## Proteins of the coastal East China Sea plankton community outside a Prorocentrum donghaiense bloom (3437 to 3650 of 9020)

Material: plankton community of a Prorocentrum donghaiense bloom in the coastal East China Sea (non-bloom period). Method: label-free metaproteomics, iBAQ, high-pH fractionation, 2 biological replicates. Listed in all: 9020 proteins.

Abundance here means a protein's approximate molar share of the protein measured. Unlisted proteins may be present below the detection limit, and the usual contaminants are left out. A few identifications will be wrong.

- Unigene91641_All, 1-153 49 507 PREDICTED: 60S ribosomal protein L23A from Nelumbo nucifera; 21 ppm
- RPL9, 1-188 57 620 60S ribosomal protein L9 from Oryza sativa; 21 ppm
- Unigene192856_All; 21 ppm
- CL40840.Contig2_All, 1-100 47 346 unknown from Pfiesteria piscicida; 21 ppm
- Unigene435279_All, 1-101 10 312 hypothetical protein THAOC_10540 from Thalassiosira oceanica; 21 ppm, found in 1 of 2
- CL56435.Contig3_All, 1-363 96 1184 3-isopropylmalate dehydrogenase from Phytophthora infestans; 21 ppm
- CL31144.Contig3_All, 1-857 70 2640 PREDICTED: chaperone protein ClpB3, chloroplastic from Brassica rapa; 21 ppm
- CL380.Contig1_All, 1-742 181 2406 hypothetical protein AURANDRAFT_37153 from Aureococcus anophagefferens; 21 ppm
- Unigene74133_All, 1-99 583 879 hypothetical protein AURANDRAFT_7494, partial from Aureococcus anophagefferens; 21 ppm
- CL54724.Contig2_All, 1-314 50 991 hypothetical protein PHYSODRAFT_552896 from Phytophthora sojae; 21 ppm
- CL53046.Contig4_All, 1-215 110 754 predicted protein from Hordeum vulgare; 21 ppm
- Unigene21219_All, 1-235 116 820 hypothetical protein EMIHUDRAFT_97115 from Emiliania huxleyi; 21 ppm
- Unigene117788_All, 1-314 188 1129 hypothetical protein EMIHUDRAFT_54215, partial from Emiliania huxleyi; 21 ppm
- CL31826.Contig2_All, 1-688 54 2117 predicted protein from Micromonas sp. RCC299; 21 ppm
- Unigene126604_All, 1-781 43 2385 hypothetical protein THAPSDRAFT_8004 from Thalassiosira pseudonana; 21 ppm
- Unigene68710_All, 1-281 85 927 hypothetical protein GUITHDRAFT_84771 from Guillardia theta; 21 ppm
- CL2393.Contig2_All, 1-188 23 586 60S ribosomal protein, partial from Prorocentrum minimum; 21 ppm
- CL60096.Contig1_All, 1-105 70 384 hypothetical protein from Pfiesteria piscicida; 21 ppm
- Unigene58094_All, 1-816 13 2460 hypothetical protein F443_06550 from Phytophthora parasitica; 21 ppm
- CL4997.Contig1_All; 21 ppm
- CL65542.Contig1_All; 21 ppm
- Unigene143327_All, 1-420 52 1311 PREDICTED: heterogeneous nuclear ribonucleoprotein U-like protein 1 isoform X1 from Nelumbo nucifera; 21 ppm
- Unigene159220_All, 1-340 75 1094 hypothetical protein EMIHUDRAFT_102450 from Emiliania huxleyi; 21 ppm
- CL14506.Contig8_All, 1-234 482 1183 hypothetical protein H310_10243 from Aphanomyces invadans; 21 ppm
- CL50643.Contig3_All, 1-147 9 449 large subunit ribosomal protein L23Ae, cytoplasmic from Guillardia theta; 21 ppm
- CL21922.Contig2_All, 1-612 217 2052 hypothetical protein AURANDRAFT_71955 from Aureococcus anophagefferens; 21 ppm
- CL13423.Contig4_All, 1-476 196 1623 hypothetical protein AURANDRAFT_29036, partial from Aureococcus anophagefferens; 21 ppm
- CL9049.Contig1_All, 1-277 38 868 40S ribosomal protein S2 from Phytophthora parasitica; 21 ppm
- CL23995.Contig3_All, 1-458 38 1411 zeaxanthin epoxidase, chloroplast precursor from Ectocarpus siliculosus; 21 ppm
- Unigene173645_All, 1-212 93 728 mitochondrial glyco protein, partial from Coccomyxa subellipsoidea; 21 ppm
- Unigene87257_All; 21 ppm
- Unigene174649_All, 1-97 175 465 PREDICTED: RNA polymerase II C-terminal domain phosphatase-like 1 from Brassica rapa; 21 ppm
- Unigene148031_All, 1-445 246 1580 hypothetical protein GUITHDRAFT_84932 from Guillardia theta; 21 ppm
- CL16161.Contig3_All, 1-330 348 1337 PREDICTED: eukaryotic translation initiation factor 3 subunit M {ECO:0000255 from Nicotiana tomentosiformis; 21 ppm
- Unigene61012_All from Oryza sativa; 21 ppm
- Unigene354639_All, 1-146 33 470 hypothetical protein THAOC_09685 from Thalassiosira oceanica; 21 ppm
- CL32891.Contig3_All, 1-505 202 1716 predicted protein from Micromonas sp. RCC299; 21 ppm
- Unigene11240_All; 21 ppm
- Unigene288587_All, 1-85 1 255 PSII cytochrome c550 oxygen-evolving complex component from Vaucheria litorea; 21 ppm
- CL2962.Contig1_All, 1-177 315 845 phycocyanin alpha phycocyanobilin lyase related protein from Guillardia theta; 21 ppm
- RPL6B, 1-157 126 596 60S ribosomal protein L6-2 from Arabidopsis thaliana; 21 ppm
- Unigene20081_All, 1-1033 842 3940 nitrite reductase (NAD(P)H) large subunit from Ectocarpus siliculosus; 21 ppm
- CL41987.Contig1_All, 1-219 3 659 conserved unknown protein from Ectocarpus siliculosus; 21 ppm
- Unigene9840_All, 1-277 30 860 hypothetical protein THAOC_19689 from Thalassiosira oceanica; 21 ppm
- CL27978.Contig1_All, 1-301 39 941 RL5, ribosomal protein 5, 60S large ribosomal subunit from Thalassiosira pseudonana; 21 ppm
- CL52351.Contig1_All, 1-237 101 811 light-harvesting protein, partial from Symbiodinium sp. C3; 21 ppm
- Unigene181867_All, 1-230 229 918 hypothetical protein EMIHUDRAFT_225164 from Emiliania huxleyi; 20 ppm
- Unigene45651_All, 1-284 70 921 5-carboxymethyl-2-hydroxymuconate isomerase from Saprolegnia diclina; 20 ppm
- Unigene409723_All, 1-120 1 360 conserved unknown protein from Ectocarpus siliculosus; 20 ppm
- CL25974.Contig7_All; 20 ppm
- Unigene512031_All, 1-65 2 196 predicted protein from Thalassiosira pseudonana; 20 ppm
- CL6897.Contig2_All, 1-1161 87 3569 Pre-mRNA-splicing factor ATP-dependent RNA helicase isoform 1 from Theobroma cacao; 20 ppm, found in 1 of 2
- Unigene113775_All, 1-229 47 733 hypothetical protein THAOC_35937 from Thalassiosira oceanica; 20 ppm
- Unigene117614_All, 1-1004 130 3141 nicotinamide nucleotide transhydrogenase from Acetabularia acetabulum; 20 ppm
- Unigene159567_All, 1-315 295 1239 predicted protein from Ostreococcus lucimarinus; 20 ppm
- Unigene212854_All; 20 ppm
- CL20968.Contig2_All, 1-317 326 1276 cysteine proteinase from Oxyrrhis marina; 20 ppm
- CL54298.Contig2_All, 1-485 3 1457 predicted protein from Physcomitrella patens; 20 ppm
- Unigene81508_All, 1-268 2 805 putative mitochondrial ADP/ATP translocase from Chondrus crispus; 20 ppm
- CL16507.Contig1_All, 1-125 37 411 hypothetical protein MIMGU_mgv1a000511mg from Erythranthe guttata; 20 ppm
- Unigene124094_All, 1-208 78 701 ras-related protein Rab2BV from Coccomyxa subellipsoidea; 20 ppm
- Unigene280677_All, 1-192 5 580 mitochondrial cytochrome b2-like protein 1, partial from Karlodinium veneficum; 20 ppm
- Unigene68310_All, 1-461 113 1495 predicted protein from Physcomitrella patens; 20 ppm
- Unigene243699_All; 20 ppm
- Unigene510296_All; 20 ppm, found in 1 of 2
- CL39004.Contig2_All, 1-480 189 1628 PREDICTED: DEAD-box ATP-dependent RNA helicase 14 from Brassica rapa; 20 ppm
- Unigene82336_All, 1-299 147 1043 predicted protein from Phaeodactylum tricornutum; 20 ppm
- CL27429.Contig5_All, 1-87 45 305 chloroplast cytochrome b559 subunit beta from Heterocapsa triquetra; 20 ppm, found in 1 of 2
- CL13795.Contig5_All, 1-271 261 1073 predicted protein from Phaeodactylum tricornutum; 20 ppm
- CL21550.Contig2_All, 1-226 143 820 hypothetical protein GUITHDRAFT_99668 from Guillardia theta; 20 ppm
- Unigene162825_All, 1-105 75 389 predicted protein from Micromonas sp. RCC299; 20 ppm
- CL9054.Contig5_All, 1-245 29 763 putative plastid light harvesting protein isoform 44, partial from Aureococcus anophagefferens; 20 ppm
- CL30052.Contig45_All from Crypthecodinium cohnii; 20 ppm
- Unigene81880_All, 1-392 159 1334 hypothetical protein H257_04220 from Aphanomyces astaci; 20 ppm
- CL5184.Contig1_All; 20 ppm
- Unigene347488_All, 1-107 27 347 fumarylacetoacetate hydrolase from Helicosporidium sp. ATCC 50920; 20 ppm
- Unigene179758_All, 1-138 58 471 unknown from Karlodinium veneficum; 20 ppm
- Unigene420120_All from Chlamydomonas reinhardtii; 20 ppm
- Unigene172811_All, 1-139 3 419 large subunit ribosomal protein L10Ae, cytoplasmic from Guillardia theta; 20 ppm
- CL59326.Contig2_All, 1-148 21 464 hypothetical protein GUITHDRAFT_93413, partial from Guillardia theta; 20 ppm
- CL17312.Contig1_All, 1-428 3 1286 protein disulfide-isomerase domain from Aphanomyces invadans; 20 ppm
- CL52813.Contig1_All from Ectocarpus siliculosus; 20 ppm
- CL12214.Contig1_All, 1-132 36 431 hypothetical protein EMIHUDRAFT_351999 from Emiliania huxleyi; 20 ppm, found in 1 of 2
- Unigene12741_All, 1-457 65 1435 carbohydrate-binding module family 20 protein from Micromonas pusilla; 20 ppm
- CL68814.Contig15_All, 1-486 87 1544 mitochondrial ATP synthase F1 beta subunit-like protein 1 from Karlodinium veneficum; 20 ppm
- Unigene100415_All, 1-508 131 1654 sulfate transporter from Thalassiosira pseudonana; 20 ppm, found in 1 of 2
- CL24928.Contig2_All, 1-201 61 663 large subunit ribosomal protein L19e, cytoplasmic from Guillardia theta; 20 ppm
- CL38426.Contig1_All; 20 ppm
- CL29498.Contig1_All, 1-182 34 579 predicted protein from Thalassiosira pseudonana; 20 ppm
- CL60886.Contig2_All, 1-523 649 2217 PREDICTED: eukaryotic peptide chain release factor GTP-binding subunit ERF3A-like from Phoenix dactylifera; 20 ppm
- Unigene444785_All, 1-127 52 432 unknown from Glycine max; 20 ppm
- Unigene65342_All, 1-115 535 879 hypothetical protein GUITHDRAFT_151421 from Guillardia theta; 20 ppm, found in 1 of 2
- CL63740.Contig1_All, 1-311 21 953 predicted protein from Phaeodactylum tricornutum; 20 ppm
- CL32243.Contig2_All, 1-454 117 1478 unnamed protein product from Blastocystis hominis; 20 ppm, found in 1 of 2
- CL15006.Contig2_All, 1-319 191 1147 cell surface protein p43 from Lingulodinium polyedrum; 20 ppm
- CL4133.Contig11_All, 1-408 73 1296 chloroplast ferredoxin-NADP{+) reductase from Heterocapsa triquetra; 20 ppm
- SYRV3, 1-62 188 373 Polcalcin Syr v 3 from Syringa vulgaris; 20 ppm
- clpP, 1-192 219 794 ATP-dependent Clp protease proteolytic subunit from Chlorella vulgaris; 20 ppm
- Unigene26469_All, 1-160 299 778 hypothetical protein EUTSA_v10021424mg from Eutrema salsugineum; 20 ppm
- Unigene424079_All, 40S ribosomal protein S13 from Pisum sativum; 20 ppm
- Unigene356809_All, 1-157 21 491 predicted protein from Physcomitrella patens; 20 ppm
- Unigene128570_All, 1-253 29 787 hypothetical protein EMIHUDRAFT_244971 from Emiliania huxleyi; 20 ppm
- Unigene103512_All, 1-146 23 460 ribosomal protein L27 from Phytophthora infestans; 20 ppm
- CL68067.Contig2_All, 1-214 239 880 hypothetical protein EMIHUDRAFT_108051 from Emiliania huxleyi; 20 ppm
- Unigene39691_All, 1-598 86 1879 P-loop containing nucleoside triphosphate hydrolase from Ostreococcus tauri; 20 ppm
- CL9385.Contig1_All, 1-649 87 2033 predicted protein from Micromonas sp. RCC299; 20 ppm
- Unigene45208_All, 1-421 34 1296 predicted protein from Micromonas sp. RCC299; 20 ppm
- CL66350.Contig2_All, 1-620 279 2138 predicted protein from Micromonas sp. RCC299; 20 ppm
- CL24517.Contig1_All, 1-203 4 612 light-harvesting protein, partial from Symbiodinium sp. C3; 20 ppm, found in 1 of 2
- CL31677.Contig2_All, 1-337 149 1159 hypothetical protein THAOC_24977 from Thalassiosira oceanica; 20 ppm
- Unigene55862_All, 1-250 48 797 2,5-dichloro-2,5-cyclohexadiene-1,4-diol dehydrogenase, putative from Ricinus communis; 20 ppm
- CL46166.Contig1_All, 1-146 57 494 unknown from Picea sitchensis; 20 ppm, found in 1 of 2
- Unigene598295_All; 20 ppm
- CL21666.Contig3_All, 1-488 106 1569 serine/threonine-protein phosphatase 5 from Arabidopsis thaliana; 20 ppm
- Unigene431237_All, 1-147 72 512 predicted protein from Phaeodactylum tricornutum; 20 ppm
- Unigene337566_All; 20 ppm, found in 1 of 2
- Unigene39077_All, 1-241 97 819 hypothetical protein THAOC_13616 from Thalassiosira oceanica; 20 ppm
- CL68418.Contig9_All from Symbiodinium sp. C3; 20 ppm
- CL30635.Contig7_All, 1-202 8 613 component of cytosolic 80S ribosome and 60S large subunit from Volvox carteri; 20 ppm
- Unigene48568_All, 1-192 130 705 predicted protein from Micromonas pusilla; 20 ppm
- CL43739.Contig4_All, Pyrophosphate--fructose 6-phosphate 1-phosphotransferase subunit beta; 20 ppm
- CL2416.Contig3_All, 1-543 17 1645 Prefoldin from Ostreococcus tauri; 20 ppm
- Unigene441995_All_1; 20 ppm
- CL4053.Contig2_All; 20 ppm
- Unigene394592_All, 1-93 19 297 ubiquitin from Galdieria sulphuraria; 20 ppm
- CL10937.Contig3_All, 1-889 255 2921 hypothetical protein PHYSODRAFT_552537 from Phytophthora sojae; 20 ppm
- CL23092.Contig2_All, 1-478 92 1525 hypothetical protein EMIHUDRAFT_427005 from Emiliania huxleyi; 20 ppm
- CL21235.Contig1_All, 1-506 44 1561 Carbohydrate binding module family 20 from Ostreococcus tauri; 20 ppm
- Unigene137707_All, 1-435 305 1609 unnamed protein product from Blastocystis hominis; 20 ppm
- Unigene87964_All, 1-205 18 632 hypothetical protein THAOC_33470 from Thalassiosira oceanica; 20 ppm
- Unigene77768_All, 1-133 2 400 hypothetical protein THAOC_37364 from Thalassiosira oceanica; 20 ppm
- CL41110.Contig1_All, 1-230 61 750 hypothetical protein EMIHUDRAFT_116499 from Emiliania huxleyi; 20 ppm
- CL24073.Contig3_All, 1-453 34 1392 hypothetical protein PHYSODRAFT_497112 from Phytophthora sojae; 20 ppm
- Unigene297916_All, 1-280 58 897 3-hydroxyisobutyrate dehydrogenase from Aphanomyces invadans; 20 ppm
- Unigene340957_All; 20 ppm
- Unigene67447_All, 1-257 71 841 dynein heavy chain from Ectocarpus siliculosus; 20 ppm
- Unigene241536_All; 20 ppm
- Unigene446279_All, 1-204 36 647 hypothetical protein SPRG_07321 from Saprolegnia parasitica; 20 ppm
- Unigene105601_All, 1-73 69 287 acidic ribosomal protein P2 from Pfiesteria piscicida; 20 ppm, found in 1 of 2
- Unigene327410_All, Oxygen-evolving enhancer protein 3, chloroplastic from Chlamydomonas reinhardtii; 20 ppm
- Unigene98982_All, 1-620 60 1919 PREDICTED: heat shock cognate 70 kDa protein 2-like from Nicotiana sylvestris; 20 ppm
- CL66311.Contig1_All, 1-297 298 1188 hypothetical protein THAOC_12288 from Thalassiosira oceanica; 20 ppm
- CL20183.Contig4_All, 1-340 160 1179 CMGC/MAPK protein kinase from Saprolegnia diclina; 20 ppm
- CL1113.Contig1_All, 1-631 254 2146 predicted protein from Micromonas sp. RCC299; 20 ppm
- Unigene64944_All; 20 ppm
- CL22616.Contig1_All, 1-367 34 1134 hypothetical protein F444_14699 from Phytophthora parasitica; 20 ppm
- CL925.Contig4_All, 1-127 644 1024 plastid oxygen-evolving enhancer 1-2 precursor from Heterocapsa triquetra; 20 ppm
- CL21834.Contig1_All, 1-657 12 1982 hypothetical protein H310_06996 from Aphanomyces invadans; 20 ppm
- Unigene450473_All, 1-186 82 639 predicted protein from Physcomitrella patens; 20 ppm, found in 1 of 2
- CL28645.Contig1_All, 1-198 24 617 protein fucoxanthin chlorophyll a/c protein from Phaeodactylum tricornutum; 20 ppm, found in 1 of 2
- CL36719.Contig3_All, 1-178 2 535 nad-dependent epimerase/dehydratase from Phaeodactylum tricornutum; 20 ppm
- CL49184.Contig2_All, 1-187 22 582 unknown from Alexandrium fundyense; 20 ppm
- Unigene152638_All, 1-149 79 525 eukaryotic initiation factor 4E from Pfiesteria piscicida; 19 ppm
- Unigene85328_All, 1-140 330 749 expressed unknown protein from Ectocarpus siliculosus; 19 ppm
- Unigene668562_All, 1-382 11 1156 predicted protein from Thalassiosira pseudonana; 19 ppm
- Unigene471039_All, 1-148 77 520 large subunit ribosomal protein L23Ae, cytoplasmic from Guillardia theta; 19 ppm
- CL13972.Contig2_All_1; 19 ppm
- CL46674.Contig2_All, 1-326 2035 3012 hypothetical protein AURANDRAFT_23053 from Aureococcus anophagefferens; 19 ppm
- CL35356.Contig1_All, 1-259 22 798 predicted protein from Phaeodactylum tricornutum; 19 ppm
- Unigene463739_All; 19 ppm, found in 1 of 2
- Unigene407312_All; 19 ppm
- Unigene456437_All, 1-207 45 665 60S ribosomal protein L13-2 from Auxenochlorella protothecoides; 19 ppm, found in 1 of 2
- Unigene163066_All, 1-432 58 1353 Alb3 homolog, thylakoidal inner membrane insertase from Ectocarpus siliculosus; 19 ppm
- Unigene85423_All, 1-209 68 694 hypothetical protein AURANDRAFT_19775 from Aureococcus anophagefferens; 19 ppm
- Unigene142405_All, 1-327 9 989 hypothetical protein THAOC_16135 from Thalassiosira oceanica; 19 ppm
- Unigene109477_All, 1-210 2 631 60S ribosomal protein from Aphanomyces astaci; 19 ppm
- CL27294.Contig2_All, 1-686 24 2081 ATP-dependent clp protease ATP binding subunit (chloroplast) from Chrysochromulina sp. CCMP291; 19 ppm
- CL29339.Contig1_All, 1-603 79 1887 PREDICTED: ABC transporter E family member 2-like from Glycine max; 19 ppm
- CL67027.Contig4_All, 1-74 2 223 60s ribosomal protein L25 from Rhodomonas sp. CCMP768; 19 ppm, found in 1 of 2
- Unigene157932_All, 1-188 391 954 hypothetical protein SELMODRAFT_112295, partial from Selaginella moellendorffii; 19 ppm
- Unigene194601_All, 1-120 1 360 citrate synthase from Helicosporidium sp. ATCC 50920; 19 ppm
- Unigene101_All, 1-542 3 1628 light-harvesting polyprotein precursor from Amphidinium carterae; 19 ppm
- Unigene24373_All; 19 ppm, found in 1 of 2
- CL4789.Contig6_All, 1-495 95 1579 hypothetical protein AURANDRAFT_53694 from Aureococcus anophagefferens; 19 ppm
- CL1606.Contig2_All, 1-125 1 375 large subunit ribosomal protein L7e_1, cytoplasmic from Guillardia theta; 19 ppm
- Unigene7114_All, 1-207 147 767 hypothetical protein GUITHDRAFT_152598 from Guillardia theta; 19 ppm
- CL25460.Contig5_All, 1-320 21 980 hypothetical protein EMIHUDRAFT_445538 from Emiliania huxleyi; 19 ppm
- Unigene159500_All, 1-492 17 1492 hypothetical protein AURANDRAFT_71349 from Aureococcus anophagefferens; 19 ppm
- CL68605.Contig3_All, 1-384 78 1229 component of cytosolic 80S ribosome and 60S large subunit from Volvox carteri; 19 ppm
- Unigene486678_All; 19 ppm, found in 1 of 2
- CL1951.Contig1_All, 1-472 564 1979 predicted protein from Chlamydomonas reinhardtii; 19 ppm
- CL57856.Contig4_All, 1-117 1 351 methionine S-adenosyl transferase, partial from Skeletonema costatum; 19 ppm, found in 1 of 2
- Unigene22613_All, 1-382 2 1147 hypothetical protein PPTG_16358 from Phytophthora parasitica; 19 ppm
- CL6825.Contig5_All, 1-531 299 1891 ABC transporter protein, partial from Emiliania huxleyi; 19 ppm
- CL15638.Contig2_All, 1-197 45 635 hypothetical protein THAOC_07034 from Thalassiosira oceanica; 19 ppm
- Unigene395317_All; 19 ppm
- CL7139.Contig2_All, 1-435 122 1426 Insulinase (Peptidase family M16) protein isoform 1 from Theobroma cacao; 19 ppm, found in 1 of 2
- CL35494.Contig2_All, 1-277 341 1171 hypothetical protein EMIHUDRAFT_105271 from Emiliania huxleyi; 19 ppm
- Unigene473318_All, 1-537 100 1710 phosphoenolpyruvate carboxykinase from Pyropia yezoensis; 19 ppm
- Unigene517133_All, 1-212 1 636 hypothetical protein POPTR_0001s39000g, partial from Populus trichocarpa; 19 ppm
- CL17526.Contig3_All, 1-453 140 1498 unnamed protein product from Albugo candida; 19 ppm
- Unigene119650_All, 1-307 51 971 ATP/ADP translocator from Karlodinium veneficum; 19 ppm
- CL37439.Contig1_All, 1-477 85 1515 myosin light chain kinase from Nannochloropsis gaditana; 19 ppm
- Unigene298153_All, 1-66 53 250 predicted protein from Hordeum vulgare; 19 ppm
- CL11083.Contig2_All, 1-98 3 296 putative aspartic protease from Coccomyxa subellipsoidea; 19 ppm
- Unigene137163_All, 1-218 155 808 hypothetical protein EMIHUDRAFT_439085 from Emiliania huxleyi; 19 ppm, found in 1 of 2
- Unigene60085_All, 1-278 69 902 hypothetical protein GUITHDRAFT_83562 from Guillardia theta; 19 ppm
- Unigene444489_All, 1-237 6 716 hypothetical protein H310_04176 from Aphanomyces invadans; 19 ppm
- CL3359.Contig7_All, 1-289 1 867 conserved unknown protein from Ectocarpus siliculosus; 19 ppm
- Unigene282769_All, 1-111 64 396 PREDICTED: extensin-like from Phoenix dactylifera; 19 ppm
- Unigene607673_All, 1-71 5 217 hypothetical protein AURANDRAFT_28476, partial from Aureococcus anophagefferens; 19 ppm
- Unigene115637_All, 1-215 117 761 hypothetical protein PHYSODRAFT_302059 from Phytophthora sojae; 19 ppm
- Unigene232956_All; 19 ppm
- Unigene22851_All, 1-335 455 1459 PREDICTED: low-temperature-induced cysteine proteinase-like from Eucalyptus grandis; 19 ppm
- Unigene73809_All, 1-615 90 1934 predicted protein from Micromonas sp. RCC299; 19 ppm
- CL4769.Contig5_All from Aureococcus anophagefferens; 19 ppm
- Unigene21556_All, 1-892 316 2991 insulin-degrading enzyme from Nannochloropsis gaditana; 19 ppm
- Unigene137268_All, 1-160 1 480 cytosolic fructose-1,6-bisphosphatase from Euglena gracilis; 19 ppm, found in 1 of 2
- CL52331.Contig1_All, 1-115 207 551 hypothetical protein VOLCADRAFT_106791 from Volvox carteri; 19 ppm, found in 1 of 2
- Unigene46421_All, 1-208 52 675 predicted protein from Micromonas sp. RCC299; 19 ppm, found in 1 of 2
- Unigene81151_All, 1-381 137 1279 hypothetical protein SDRG_12676 from Saprolegnia diclina; 19 ppm
- Unigene148505_All, 1-139 10 426 hypothetical protein THAOC_32880, partial from Thalassiosira oceanica; 19 ppm
- CL22610.Contig1_All, 1-1029 128 3214 Ribosomal RNA methyltransferase, Spb1, C-terminal from Ostreococcus tauri; 19 ppm
- Unigene137039_All, 1-224 65 736 hypothetical protein EMIHUDRAFT_356503 from Emiliania huxleyi; 19 ppm